# Proteins co-purifying with tagged human claudin-11 in dog MDCK-C7 kidney epithelial cells

Human claudin-11 with an N-terminal yellow or cyan fluorescent protein tag was expressed in MDCK-C7 dog kidney epithelial cells and isolated with an anti-GFP nanobody. Bound proteins were quantified by label-free mass spectrometry and compared with pull-downs of cytosolic GFP. Claudin-11 is best known from myelin and from the tight junctions between Sertoli cells of the testis.

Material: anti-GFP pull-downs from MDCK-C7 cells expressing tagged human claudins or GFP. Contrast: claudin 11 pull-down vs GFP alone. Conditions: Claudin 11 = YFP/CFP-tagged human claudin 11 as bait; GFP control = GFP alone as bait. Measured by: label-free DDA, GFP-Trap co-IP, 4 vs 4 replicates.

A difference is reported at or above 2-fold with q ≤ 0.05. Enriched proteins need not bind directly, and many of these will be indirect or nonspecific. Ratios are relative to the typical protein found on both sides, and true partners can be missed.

Of 1471 proteins tested, 100 were enriched.

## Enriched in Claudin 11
Receptor protein serine/threonine kinase (TGFBR1) [J9NST9]: 12-fold, 4/4 agree; Tetraspanin (UPK1B) [E2QUQ7]: 9.6-fold, 4/4 agree; Phosphatidylinositol glycan anchor biosynthesis class X (PIGX) [F1PAJ5]: 9-fold, 4/4 agree; Natriuretic peptide receptor 3 (NPR3) [E2R6Z0]: 7.2-fold, 4/4 agree; Frizzled-6 (FZD6) [Q8WMU5]: 7.1-fold, 4/4 agree; AUP1, lipid droplet regulating VLDL assembly factor (AUP1) [F6XB90]: 7-fold, 4/4 agree; Ubiquitin conjugating enzyme E2 G2 (UBE2G2) [J9NY70]: 6-fold, 4/4 agree; Thioredoxin related transmembrane protein 3 (TMX3) [F1PIX5]: 5.6-fold, 4/4 agree; UDP-glucose glycoprotein glucosyltransferase 1 (UGGT1) [E2RR16]: 5.5-fold, 4/4 agree; Dolichyl-diphosphooligosaccharide--protein glycosyltransferase subunit DAD1 (DAD1) [E2R4X3]: 5-fold, 3/3 agree; Ring finger protein 5 (RNF5) [E2QS10]: 4.9-fold, 4/4 agree; Glycosyltransferase 8 domain containing 1 (GLT8D1) [E2QUC8]: 4.3-fold, 4/4 agree; Transmembrane protein 165 (TMEM165) [F1PU63]: 4.3-fold, 4/4 agree; Protein transport protein Sec61 subunit gamma (SEC61G) [P60058]: 4.1-fold, 3/3 agree; Hydroxy-delta-5-steroid dehydrogenase, 3 beta- and steroid delta-isomerase 7 (HSD3B7) [E2QS16]: 4-fold, 4/4 agree; Calcium-transporting ATPase (ATP2B1) [E2R7S1]: 3.5-fold, 4/4 agree; Late endosomal/lysosomal adaptor, MAPK and MTOR activator 1 (LAMTOR1) [E2QWJ8]: 3.4-fold, 4/4 agree; Fas associated factor family member 2 (FAF2) [E2R2I4]: 3.4-fold, 4/4 agree; Glutathione peroxidase (GPX8) [J9NXG7]: 3.2-fold, 4/4 agree; ALG2, alpha-1,3/1,6-mannosyltransferase (ALG2) [F6X6I6]: 3.2-fold, 4/4 agree; Calcineurin like EF-hand protein 1 (CHP1) [E2RPH3]: 3.2-fold, 4/4 agree; Leucine rich repeat containing 8 VRAC subunit A (LRRC8A) [E2RQD5]: 3.2-fold, 4/4 agree; ADAM metallopeptidase domain 10 (ADAM10) [F1PGR0]: 3.1-fold, 4/4 agree; ADP ribosylation factor like GTPase 6 interacting protein 6 (ARL6IP6) [E2R5V5]: 3-fold, 4/4 agree; Cell cycle control protein (TMEM30A) [E2R2Z8]: 3-fold, 4/4 agree; ERGIC and golgi 2 (ERGIC2) [E2QUT2]: 2.9-fold, 2/2 agree; G protein subunit beta 2 (GNB2) [E2RD95]: 2.9-fold, 4/4 agree; Ubiquitin specific peptidase 19 (USP19) [E2R1W4]: 2.9-fold, 4/4 agree; Mannose-6-phosphate receptor, cation dependent (M6PR) [E2R4C1]: 2.9-fold, 4/4 agree.
Transferrin receptor protein 1 (TFRC) [Q9GLD3]: 2.9-fold, 4/4 agree; EI24, autophagy associated transmembrane protein (EI24) [F1PXS3]: 2.9-fold, 4/4 agree; Glycosylphosphatidylinositol anchor attachment 1 (GPAA1) [E2REN2]: 2.9-fold, 4/4 agree; Autocrine motility factor receptor (AMFR) [F1PK72]: 2.8-fold, 4/4 agree; Beta-1,4-galactosyltransferase 4 (B4GALT4) [F1PX99]: 2.8-fold, 4/4 agree; Cytochrome c oxidase assembly factor 1 homolog (COA1) [J9NSM1]: 2.8-fold, 3/3 agree; Cationic amino acid transporter 1 (SLC7A1) [E2QU34]: 2.8-fold, 3/3 agree; Flotillin 1 (FLOT1) [E2QSE3]: 2.7-fold, 4/4 agree; Anoctamin (ANO10) [E2RCN8]: 2.7-fold, 4/4 agree; Solute carrier family 33 member 1 (SLC33A1) [E2RTD2]: 2.7-fold, 4/4 agree; Galactosylgalactosylxylosylprotein 3-beta-glucuronosyltransferase (B3GAT3) [F1Q4I9]: 2.7-fold, 4/4 agree; ADP ribosylation factor 6 (ARF6) [E2RHL4]: 2.7-fold, 3/3 agree; Calnexin (CANX) [P24643]: 2.7-fold, 4/4 agree; Lamin B receptor (LBR) [E2QV27]: 2.6-fold, 4/4 agree; RAP2B, member of RAS oncogene family (RAP2B) [J9NZ45]: 2.6-fold, 4/4 agree; Uncharacterized protein (J9NZZ6): 2.6-fold, 4/4 agree; Ectonucleoside triphosphate diphosphohydrolase 3 (ENTPD3) [E2RE57]: 2.6-fold, 4/4 agree; Transmembrane protein 120A (TMEM120A) [F1P7N5]: 2.5-fold, 4/4 agree; Sideroflexin (SFXN3) [F1P9J9]: 2.5-fold, 4/4 agree; Solute carrier family 2 member 1 (SLC2A1) [F1PWN2]: 2.5-fold, 4/4 agree; Uroplakin 3A (UPK3A) [E2QT48]: 2.4-fold, 4/4 agree; Fatty acid desaturase 3 (FADS3) [F1PZG1]: 2.4-fold, 4/4 agree; Thioredoxin related transmembrane protein 1 (TMX1) [E2RK67]: 2.4-fold, 4/4 agree; Carboxypeptidase D (CPD) [E2R830]: 2.4-fold, 4/4 agree; Peptidylprolyl isomerase (FKBP11) [F1P9T5]: 2.4-fold, 4/4 agree; Voltage dependent anion channel 1 (VDAC1) [F1PRZ1]: 2.4-fold, 4/4 agree; Guanine nucleotide-binding protein G(I)/G(S)/G(T) subunit beta-1 (GNB1) [P62872]: 2.4-fold, 4/4 agree; ALG5, dolichyl-phosphate beta-glucosyltransferase (ALG5) [J9P6U5]: 2.4-fold, 4/4 agree; G protein subunit alpha i3 (GNAI3) [F1P6Q0]: 2.4-fold, 4/4 agree.
MICOS complex subunit MIC60 (IMMT) [F6Y8P9]: 2.4-fold, 4/4 agree; Glycerol-3-phosphate acyltransferase 3 (GPAT3) [E2RRI3]: 2.4-fold, 4/4 agree; Endoplasmic reticulum metallopeptidase 1 (ERMP1) [F1PSG1]: 2.3-fold, 4/4 agree; Uncharacterized protein (SEL1L) [F1PVX5]: 2.3-fold, 4/4 agree; Solute carrier family 15 member 4 (SLC15A4) [F1PWH8]: 2.3-fold, 4/4 agree; Calcium-transporting ATPase (ATP2B4) [F1PHQ7]: 2.3-fold, 4/4 agree; Transmembrane protein 161A (TMEM161A) [F1PH81]: 2.3-fold, 3/3 agree; Dolichyl-diphosphooligosaccharide--protein glycosyltransferase subunit STT3B (STT3B) [E2RG47]: 2.3-fold, 4/4 agree; Dolichyl-diphosphooligosaccharide--protein glycosyltransferase subunit 2 (RPN2) [F1PCT7]: 2.3-fold, 4/4 agree; Zinc finger protein like 1 (ZFPL1) [E2RS23]: 2.2-fold, 4/4 agree; Adipocyte plasma membrane associated protein (APMAP) [E2RPE9]: 2.2-fold, 4/4 agree; Methyltransferase like 9 (METTL9) [F1PCH8]: 2.2-fold, 4/4 agree; Mitochondrial Rho GTPase (RHOT1) [F1PP14]: 2.2-fold, 4/4 agree; Uncharacterized protein (DNAJC3) [F1PME4]: 2.2-fold, 4/4 agree; Uncharacterized protein (CCDC56) [E2RNW4]: 2.2-fold, 3/3 agree; Voltage dependent anion channel 2 (VDAC2) [E2R948]: 2.2-fold, 4/4 agree; Uncharacterized protein (TMED7) [J9PB00]: 2.2-fold, 2/2 agree; CDP-diacylglycerol--glycerol-3-phosphate 3-phosphatidyltransferase (PGS1) [F1PN70]: 2.2-fold, 4/4 agree; RAP1A, member of RAS oncogene family (RAP1A) [E2R2M7]: 2.2-fold, 4/4 agree; 1-acylglycerol-3-phosphate O-acyltransferase 4 (AGPAT4) [F6Y4T4]: 2.2-fold, 4/4 agree; Sec1 family domain containing 1 (SCFD1) [J9P968]: 2.2-fold, 4/4 agree; Uncharacterized protein (SEC22B) [E2R8Y3]: 2.1-fold, 4/4 agree; ERGIC and golgi 3 (ERGIC3) [E2QW07]: 2.1-fold, 4/4 agree; Dolichyl-diphosphooligosaccharide--protein glycosyltransferase 48 kDa subunit (DDOST) [Q05052]: 2.1-fold, 4/4 agree; Charged multivesicular body protein 6 (CHMP6) [F1PRE3]: 2.1-fold, 3/3 agree; Stomatin (STOM) [F1PFS1]: 2.1-fold, 4/4 agree; Aspartate beta-hydroxylase (ASPH) [J9P2Q3]: 2.1-fold, 3/3 agree; Trans-2,3-enoyl-CoA reductase (TECR) [F1PZL2]: 2-fold, 4/4 agree; Farnesyl-diphosphate farnesyltransferase 1 (FDFT1) [E2R6N6]: 2-fold, 3/3 agree.
Carnitine palmitoyltransferase 1A (CPT1A) [F1PM56]: 2-fold, 4/4 agree; Protein kinase C substrate 80K-H (PRKCSH) [E2RKK6]: 2-fold, 3/3 agree; Sphingomyelin phosphodiesterase 4 (SMPD4) [F1PK24]: 2-fold, 4/4 agree; Progesterone receptor membrane component 1 (PGRMC1) [E2RJW8]: 2-fold, 4/4 agree; ATPase H+ transporting accessory protein 2 (ATP6AP2) [E2RJH2]: 2-fold, 4/4 agree.

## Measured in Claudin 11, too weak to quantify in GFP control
Claudin-11 (CLDN11) [O75508] from Homo sapiens: 4/4 replicates; Uncharacterized protein (FAM234A) [F1PCK9]: 4/4 replicates; TM2 domain containing 3 (TM2D3) [E2QSD0]: 4/4 replicates; Uncharacterized protein (J9NXN0): 4/4 replicates; Transmembrane serine protease 4 (TMPRSS4) [F1PJ56]: 4/4 replicates; Uncharacterized protein (F1PDJ2): 4/4 replicates; Scavenger receptor class B member 1 (SCARB1) [F1PQT1]: 4/4 replicates; Uncharacterized protein (DNAJB12) [E2RGJ6]: 4/4 replicates.

Claudin-11 was detected in its pull-downs but not in the GFP control. Several ER quality-control and degradation components are enriched, including UBE2G2, RNF5, FAF2, AUP1 and UGGT1, a pattern typical of an overexpressed membrane protein passing through the ER. The most enriched partners include the TGF-beta receptor TGFBR1 and the tetraspanin uroplakin 1B.